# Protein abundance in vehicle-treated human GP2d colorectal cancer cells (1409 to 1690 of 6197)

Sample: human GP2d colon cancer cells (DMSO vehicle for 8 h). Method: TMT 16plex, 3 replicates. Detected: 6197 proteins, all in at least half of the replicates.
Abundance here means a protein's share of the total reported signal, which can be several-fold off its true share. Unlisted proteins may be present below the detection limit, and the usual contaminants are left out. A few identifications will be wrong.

| Symbol | Share (%) |
| --- | --- |
| AASDHPPT | 0.018 |
| RPS23 | 0.018 |
| ARF4 | 0.018 |
| SCD | 0.018 |
| DDC | 0.018 |
| RPRD2 | 0.018 |
| AACS | 0.018 |
| SLC25A11 | 0.018 |
| BTAF1 | 0.018 |
| CXADR | 0.018 |
| GTF2E2 | 0.018 |
| PAK1IP1 | 0.018 |
| RPL29 | 0.018 |
| HEXA | 0.018 |
| NT5C3A | 0.018 |
| HTATSF1 | 0.018 |
| RPL38 | 0.018 |
| PRPF4 | 0.018 |
| RAB1B | 0.018 |
| SRRM1 | 0.018 |
| PPP1R12A | 0.018 |
| PSMD14 | 0.018 |
| ERP44 | 0.018 |
| DDX47 | 0.018 |
| NOC2L | 0.018 |
| IPO4 | 0.018 |
| PAPOLA | 0.018 |
| CASK | 0.018 |
| RELCH | 0.018 |
| UACA | 0.018 |
| S100A10 | 0.018 |
| SPATS2L | 0.018 |
| CUX1 | 0.018 |
| PDE12 | 0.018 |
| DAG1 | 0.018 |
| CYB5B | 0.018 |
| DIAPH2 | 0.018 |
| BPNT1 | 0.018 |
| UTP4 | 0.018 |
| TBC1D9B | 0.018 |
| DNAAF5 | 0.018 |
| HPRT1 | 0.018 |
| STUB1 | 0.018 |
| SLC1A5 | 0.018 |
| VAPB | 0.018 |
| WDR12 | 0.018 |
| SMU1 | 0.018 |
| TKFC | 0.018 |
| NAA50 | 0.018 |
| TXLNA | 0.018 |
| SARNP | 0.018 |
| CUL4B | 0.018 |
| SEC23B | 0.018 |
| RAP1GDS1 | 0.018 |
| AP2M1 | 0.017 |
| DICER1 | 0.017 |
| DHX16 | 0.017 |
| RPL13A | 0.017 |
| EIF4H | 0.017 |
| TACC2 | 0.017 |
| CMAS | 0.017 |
| ATL2 | 0.017 |
| NDUFS3 | 0.017 |
| GNE | 0.017 |
| NDUFA4 | 0.017 |
| XAB2 | 0.017 |
| ACSL5 | 0.017 |
| LSS | 0.017 |
| CSNK2A2 | 0.017 |
| HNRNPH2 | 0.017 |
| CLIP2 | 0.017 |
| DCAF1 | 0.017 |
| CUL5 | 0.017 |
| PABPN1/BCL2L2 | 0.017 |
| MCCC1 | 0.017 |
| RBBP6 | 0.017 |
| NACA | 0.017 |
| ANKFY1 | 0.017 |
| PUM1 | 0.017 |
| MT-CO2 | 0.017 |
| DCTN2 | 0.017 |
| ACAP2 | 0.017 |
| RFC4 | 0.017 |
| MTCH2 | 0.017 |
| CLPP | 0.017 |
| DHCR7 | 0.017 |
| OTUB1 | 0.017 |
| POLD1 | 0.017 |
| EEF1E1 | 0.017 |
| POLR1B | 0.017 |
| VAT1 | 0.017 |
| ANLN | 0.017 |
| PPP6R3 | 0.017 |
| DYNC1I2 | 0.017 |
| SOD2 | 0.017 |
| XPO4 | 0.017 |
| WDR11 | 0.017 |
| DOCK7 | 0.017 |
| LAS1L | 0.017 |
| STARD10 | 0.017 |
| TMEM214 | 0.017 |
| PFDN6 | 0.017 |
| RTF1 | 0.017 |
| CORO1B | 0.017 |
| PPP2R5D | 0.017 |
| SRI | 0.017 |
| SMARCE1 | 0.017 |
| PPP1R7 | 0.017 |
| CTNNBL1 | 0.017 |
| SYK | 0.017 |
| SMARCC1 | 0.017 |
| ARHGAP5 | 0.017 |
| IST1 | 0.017 |
| CHMP4B | 0.017 |
| RBM4 | 0.017 |
| FUBP3 | 0.017 |
| NDUFV1 | 0.017 |
| TBL1XR1 | 0.017 |
| NCSTN | 0.017 |
| DDX56 | 0.017 |
| GBE1 | 0.017 |
| UBE2M | 0.017 |
| LARS2 | 0.017 |
| STOM | 0.017 |
| ARPC5L | 0.017 |
| RPLP1 | 0.017 |
| CPSF6 | 0.017 |
| LRRC40 | 0.017 |
| ERMP1 | 0.017 |
| GMDS | 0.017 |
| UBE2I | 0.017 |
| AP3M1 | 0.017 |
| PAFAH1B2 | 0.017 |
| GALE | 0.017 |
| RPL22 | 0.017 |
| SCARB1 | 0.017 |
| UGT8 | 0.017 |
| PPP4R2 | 0.017 |
| PLOD3 | 0.017 |
| CSRP1 | 0.017 |
| GATAD2A | 0.017 |
| BAG3 | 0.017 |
| RPS6KA3 | 0.017 |
| ADI1 | 0.017 |
| PSMG1 | 0.017 |
| RPL7L1 | 0.016 |
| MYO1E | 0.016 |
| H2BC9/H2BC18/H2BC14/… | 0.016 |
| ADAM10 | 0.016 |
| TBL2 | 0.016 |
| RAC1/RAC2/RAC3 | 0.016 |
| PRP4K | 0.016 |
| PFN2 | 0.016 |
| VPS25 | 0.016 |
| ARFGAP2 | 0.016 |
| PITHD1 | 0.016 |
| HDAC2 | 0.016 |
| ARPC1A | 0.016 |
| WAPL | 0.016 |
| GIPC2 | 0.016 |
| EPS15L1 | 0.016 |
| PPAT | 0.016 |
| SLIRP | 0.016 |
| ERAP2 | 0.016 |
| SURF6 | 0.016 |
| GDI1 | 0.016 |
| UBAP2 | 0.016 |
| JPT1 | 0.016 |
| ERH | 0.016 |
| FAF2 | 0.016 |
| S100A14 | 0.016 |
| MCMBP | 0.016 |
| RB1 | 0.016 |
| PPP6C | 0.016 |
| CARM1 | 0.016 |
| RPL14 | 0.016 |
| EDC4 | 0.016 |
| VCPIP1 | 0.016 |
| DUT | 0.016 |
| TUBGCP2 | 0.016 |
| KIF2C | 0.016 |
| HLCS | 0.016 |
| THOC1 | 0.016 |
| THNSL1 | 0.016 |
| ESD | 0.016 |
| TM9SF2 | 0.016 |
| DHX36 | 0.016 |
| RBM8A | 0.016 |
| SRSF9 | 0.016 |
| RAB18 | 0.016 |
| DDX23 | 0.016 |
| CPSF1 | 0.016 |
| GUK1 | 0.016 |
| PFDN5 | 0.016 |
| DBNL | 0.016 |
| NRAS | 0.016 |
| UBQLN1 | 0.016 |
| LSM4 | 0.016 |
| NCOR1 | 0.016 |
| TRIM33 | 0.016 |
| SPTLC1 | 0.016 |
| NKRF | 0.016 |
| POLDIP2 | 0.016 |
| EML4 | 0.016 |
| EGFR | 0.016 |
| SRP9 | 0.016 |
| STK24 | 0.016 |
| GALNT7 | 0.016 |
| NOL8 | 0.016 |
| PAF1 | 0.016 |
| PPWD1 | 0.016 |
| BARGIN | 0.016 |
| HNRNPLL | 0.016 |
| RPL27A | 0.016 |
| AIFM2 | 0.016 |
| MBNL1 | 0.016 |
| SNRPA1 | 0.016 |
| CASP6 | 0.015 |
| UBLCP1 | 0.015 |
| ELP3 | 0.015 |
| MYG1 | 0.015 |
| MTAP | 0.015 |
| ABR | 0.015 |
| FMR1 | 0.015 |
| NDUFAF2 | 0.015 |
| RHEB | 0.015 |
| LEO1 | 0.015 |
| MRPL39 | 0.015 |
| ARL1 | 0.015 |
| RPRD1B | 0.015 |
| LSM2 | 0.015 |
| PIN1 | 0.015 |
| RFC2 | 0.015 |
| ATP5MK | 0.015 |
| SLC27A2 | 0.015 |
| IPO11 | 0.015 |
| MAIP1 | 0.015 |
| UBXN7 | 0.015 |
| PREPL | 0.015 |
| SMG1 | 0.015 |
| TBC1D5 | 0.015 |
| GALNT3 | 0.015 |
| CYP2S1 | 0.015 |
| ALDH3A2 | 0.015 |
| PYCR1 | 0.015 |
| KIF23 | 0.015 |
| HMGN2 | 0.015 |
| EIF3K | 0.015 |
| HMGA1 | 0.015 |
| ABCB7 | 0.015 |
| DPP9 | 0.015 |
| UFM1 | 0.015 |
| SSR1 | 0.015 |
| SEC61A1 | 0.015 |
| LARP7 | 0.015 |
| HMGCS1 | 0.015 |
| THUMPD1 | 0.015 |
| SFXN1 | 0.015 |
| COASY | 0.015 |
| PDCD6 | 0.015 |
| SNX2 | 0.015 |
| FAM162A | 0.015 |
| ASMTL | 0.015 |
| IGF2BP3 | 0.015 |
| CDH1 | 0.015 |
| TMSB4X | 0.015 |
| RO60 | 0.015 |
| ECI1 | 0.015 |
| NDUFA10 | 0.015 |
| WASHC4 | 0.015 |
| DRG2 | 0.015 |
| CIAPIN1 | 0.015 |
| UAP1 | 0.015 |
| L2HGDH | 0.015 |
| PTGFRN | 0.015 |
| NUP188 | 0.015 |
| MET | 0.015 |
| KIF15 | 0.015 |
| TBL3 | 0.015 |
| MRPL44 | 0.015 |
| DDAH1 | 0.015 |
| MAP2K1 | 0.015 |